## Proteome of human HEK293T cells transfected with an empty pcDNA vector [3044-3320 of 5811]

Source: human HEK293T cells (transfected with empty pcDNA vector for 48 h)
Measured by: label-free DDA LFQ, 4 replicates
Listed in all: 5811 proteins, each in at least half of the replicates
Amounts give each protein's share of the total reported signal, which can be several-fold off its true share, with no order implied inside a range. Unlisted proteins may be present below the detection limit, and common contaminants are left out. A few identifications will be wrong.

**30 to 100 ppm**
AAR2 [Q9Y312]; ACTR6 [Q9GZN1]; BCKDK [O14874]; BUD23 [O43709]; EIF2B5 [Q13144]; ESS2 [Q96DF8]; GAK [O14976]; HPCAL1/HPCA [P37235]; KIAA2013 [Q8IYS2]; PAIP1 [Q9H074]; PIK3C2A [O00443]; PPP4C [P60510]; RAB5A [P20339]; RBM33 [Q96EV2]; S100A10 [P60903]; STRN4 [Q9NRL3]; TLE3 [Q04726]; UBL4A [P11441]; UCK2 [Q9BZX2].

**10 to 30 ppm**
ABI1 [Q8IZP0]; ACOT8 [O14734]; ACSF2 [Q96CM8]; ACSF3 [Q4G176]; ACSS1 [Q9NUB1]; ACTR1B [P42025]; ADAM9 [Q13443]; ADGRL2 [O95490]; AHCYL1 [O43865]; AIDA [Q96BJ3]; ALDH1L2 [Q3SY69]; AMPD2 [Q01433]; ARFGAP2 [Q8N6H7]; ARFIP2 [P53365]; ARHGAP1 [Q07960]; ARID3B [Q8IVW6]; ARL1 [P40616]; ARL8B [Q9NVJ2]; ASCC2 [Q9H1I8]; ATG3 [Q9NT62]; ATG9A [Q7Z3C6]; ATP2C1 [P98194]; ATP6V0A2 [Q9Y487].
B3GAT3 [O94766]; BABAM1 [Q9NWV8]; BAIAP2 [Q9UQB8]; BID [P55957]; BIRC5 [O15392]; BPHL [Q86WA6]; BPNT2 [Q9NX62]; BUD13 [Q9BRD0]; C19orf53 [Q9UNZ5]; CAMLG [P49069]; CCDC22 [O60826]; CD320 [Q9NPF0]; CDC23 [Q9UJX2]; CDC42BPA [Q5VT25]; CDK7 [P50613]; CELF2 [O95319]; CEP55 [Q53EZ4]; CFAP20 [Q9Y6A4]; CHCHD5 [Q9BSY4]; CHMP2B [Q9UQN3]; CHMP6 [Q96FZ7]; CLCN7 [P51798]; CMC2 [Q9NRP2].
CNOT2 [Q9NZN8]; CNOT3 [O75175]; CNOT9 [Q92600]; COPS7A [Q9UBW8]; COX7C [P15954]; CPS1 [P31327]; CPT1A [P50416]; CSTF2T [Q9H0L4]; CTPS2 [Q9NRF8]; CUTA [O60888]; CYP20A1 [Q6UW02]; CZIB [Q9NWV4]; DCAKD [Q8WVC6]; DCPS [Q96C86]; DDX55 [Q8NHQ9]; DERL2 [Q9GZP9]; DHX33 [Q9H6R0]; DICER1 [Q9UPY3]; DMAC1 [Q96GE9]; DMD [P11532]; DNAJC13 [O75165]; DR1 [Q01658]; DYNLL2 [Q96FJ2].
DYNLT1 [P63172]; ECE1 [P42892]; EIF4E2 [O60573]; ELL [P55199]; EXOC7 [Q9UPT5]; FANCD2 [Q9BXW9]; FHOD1 [Q9Y613]; FLVCR1 [Q9Y5Y0]; FOXRED1 [Q96CU9]; GABPA [Q06546]; GALK1 [P51570]; GDAP1 [Q8TB36]; GEMIN2 [O14893]; GINS2 [Q9Y248]; GINS4 [Q9BRT9]; GLE1 [Q53GS7]; GNG12 [Q9UBI6]; GOPC [Q9HD26]; GOSR2 [O14653]; GPAA1 [O43292]; GPC4 [O75487]; GSK3A [P49840]; GSK3B [P49841].
GYG1 [P46976]; HIGD1A [Q9Y241]; HIGD2A [Q9BW72]; HLA-C [P10321]; HOXD13 [P35453]; HSPA13 [P48723]; HSPB1 [P04792]; IGBP1 [P78318]; INA [Q16352]; INTS4 [Q96HW7]; IRF2BP1 [Q8IU81]; ISY1 [Q9ULR0]; ITGA5 [P08648]; ITGA6 [P23229]; JAM3 [Q9BX67]; JMJD6 [Q6NYC1]; KDELR1/KDELR2 [P24390]; LANCL1 [O43813]; LMAN2L [Q9H0V9]; LRBA [P50851]; LRRC8A [Q8IWT6]; LSM14B [Q9BX40]; LTV1 [Q96GA3].
LYPLAL1 [Q5VWZ2]; LZTFL1 [Q9NQ48]; MALSU1 [Q96EH3]; MAPK3 [P27361]; MARCHF5 [Q9NX47]; MED15 [Q96RN5]; MED17 [Q9NVC6]; MED23 [Q9ULK4]; MEN1 [O00255]; MGST2 [Q99735]; MINPP1 [Q9UNW1]; MPDZ [O75970]; MRPL34 [Q9BQ48]; MSH3 [P20585]; MSI1 [O43347]; MSI2 [Q96DH6]; MT-CO3 [P00414]; MTOR [P42345]; MYL1/MYL3 [P05976]; NAF1 [Q96HR8]; NCAPG2 [Q86XI2]; NDC80 [O14777]; NDUFAF7 [Q7L592].
NECAP2 [Q9NVZ3]; NELFE [P18615]; NFRKB [Q6P4R8]; NFYA [P23511]; NID1 [P14543]; NISCH [Q9Y2I1]; NIT1 [Q86X76]; NSD1 [Q96L73]; NSRP1 [Q9H0G5]; NSUN5 [Q96P11]; NTHL1 [P78549]; NUDT9 [Q9BW91]; NUP42 [O15504]; OCRL [Q01968]; OGFR [Q9NZT2]; OPA3 [Q9H6K4]; ORC2 [Q13416]; ORC3 [Q9UBD5]; OS9 [Q13438]; OSBPL1A [Q9BXW6]; PAWR [Q96IZ0]; PCYT1A [P49585]; PDIA5 [Q14554].
PEX3 [P56589]; PFDN1 [O60925]; PHC2 [Q8IXK0]; PIK3R4 [Q99570]; PIP4P1 [Q86T03]; PIP5K1A [Q99755]; PLPBP [O94903]; PMM2 [O15305]; PMVK [Q15126]; POLA2 [Q14181]; POLD2 [P49005]; POLR1H [Q9P1U0]; POLR2J/POLR2J3/POLR2J2 [P52435]; POM121C [A8CG34]; PON2 [Q15165]; PPIL2 [Q13356]; PPT2 [Q9UMR5]; PTGR3 [Q8N4Q0]; PTPA [Q15257]; PVR [P15151]; QRICH1 [Q2TAL8]; RAB11B [Q15907]; RAB32 [Q13637].
RAI1 [Q7Z5J4]; RALB [P11234]; RALGAPB [Q86X10]; RBFOX2/RBFOX1 [O43251]; RBM45 [Q8IUH3]; RBM4B [Q9BQ04]; RBM5 [P52756]; RCOR1 [Q9UKL0]; RDH13 [Q8NBN7]; REEP4 [Q9H6H4]; RELA [Q04206]; RLIG1 [Q8N999]; RMND1 [Q9NWS8]; RNASEH2A [O75792]; RNF113A [O15541]; RPS6KA3 [P51812]; RPUSD3 [Q6P087]; RTCA [O00442]; S100A11 [P31949]; SAR1B [Q9Y6B6]; SCRN1 [Q12765]; SDR39U1 [Q9NRG7]; SETD3 [Q86TU7].
SHPK [Q9UHJ6]; SLC25A19 [Q9HC21]; SLC27A2 [O14975]; SMARCAD1 [Q9H4L7]; SMC5 [Q8IY18]; SNX30 [Q5VWJ9]; SPC24 [Q8NBT2]; SPIN1 [Q9Y657]; SREK1IP1 [Q8N9Q2]; SRPK2 [P78362]; SSU72 [Q9NP77]; STAU2 [Q9NUL3]; STXBP2 [Q15833]; SUGP1 [Q8IWZ8]; SUOX [P51687]; SYF2 [O95926]; SYNGR2 [O43760]; TAB1 [Q15750]; TBC1D13 [Q9NVG8]; TCAF1 [Q9Y4C2]; TCEAL4 [Q96EI5]; TIGAR [Q9NQ88]; TMEM192 [Q8IY95].
TMEM201 [Q5SNT2]; TMEM263 [Q8WUH6]; TMEM9 [Q9P0T7]; TP53BP2 [Q13625]; TP53RK [Q96S44]; TPP2 [P29144]; TRAFD1 [O14545]; TRIM33 [Q9UPN9]; TRMT1 [Q9NXH9]; TRMT6 [Q9UJA5]; TRNT1 [Q96Q11]; TRUB1 [Q8WWH5]; TSG101 [Q99816]; TSPYL1 [Q9H0U9]; TXNDC9 [O14530]; UBE2J1 [Q9Y385]; UBFD1 [O14562]; UPF2 [Q9HAU5]; VASP [P50552]; VPS13A [Q96RL7]; VWA8 [A3KMH1]; WASHC5 [Q12768]; XRN1 [Q8IZH2].
XXYLT1 [Q8NBI6]; ZFPL1 [O95159]; ZNF22 [P17026]; ZNF512B [Q96KM6]; ZNF629 [Q9UEG4].